Title: At3g15260 (Probable protein phosphatase 2C 39), Arabidopsis thaliana

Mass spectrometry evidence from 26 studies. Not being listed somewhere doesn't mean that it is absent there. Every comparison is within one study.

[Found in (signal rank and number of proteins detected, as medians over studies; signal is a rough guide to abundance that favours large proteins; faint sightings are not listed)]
  dry seed — rank 92 of 2800 (1 study)
  seed — rank 93 of 1400 (3 studies, 72 to 120)
  seedling — rank 1200 of 4500 (10 studies, middle half 700 to 1900)
  leaf — rank 1300 of 3300 (2 studies, 540 to 2100)
  leaf epidermis (Arabidopsis thaliana with Fusarium graminearum) — rank 1400 of 3600 (1 study)
  leaf epidermis — rank 1500 of 3700 (1 study)
  shoot — rank 2100 of 4800 (2 studies, 1900 to 2300)
  cell suspension culture — rank 2700 of 4800 (1 study)
  root — rank 3000 of 5700 (4 studies, 2100 to 4200)
  whole plant — rank 3700 of 8400 (2 studies, 1200 to 6200)

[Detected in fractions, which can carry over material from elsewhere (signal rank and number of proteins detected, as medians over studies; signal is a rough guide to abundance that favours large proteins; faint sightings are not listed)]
  seed, polysomes — rank 150 of 5300 (1 study)
  seed, monosomes — rank 200 of 6300 (1 study)

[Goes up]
  combined high light and chilling stress (72 h) vs control conditions, in Col-0 — rosette leaves of Arabidopsis thaliana Col-0 plants — 2.2-fold (n=3)
  Cvi-0 vs Col-0, imbibed seeds, monosomal fraction — seeds of Arabidopsis thaliana accession Cvi-0 vs seeds of Arabidopsis thaliana accession Col-0 — 4.3-fold (n=3)
  Cvi-0 vs Col-0, imbibed seeds, polysomal fraction — seeds of Arabidopsis thaliana accession Cvi-0 vs seeds of Arabidopsis thaliana accession Col-0 — 5.1-fold (n=3)

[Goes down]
  48 h vs 26 h after imbibition — seeds of Arabidopsis thaliana Col-0 — 1.9-fold (n=3)
  imbibed (48 h) vs after-ripened seeds, monosomal fraction — seeds of Arabidopsis thaliana accession Col-0 — 2.8-fold (n=3)
  imbibed (48 h) vs freshly harvested seeds, polysomal fraction — seeds of Arabidopsis thaliana accession Col-0 — 7.6-fold (n=3)
  heterozygous uS10c deletion vs wild type — 3-day-old Arabidopsis thaliana seedlings — 1.8-fold (n=3)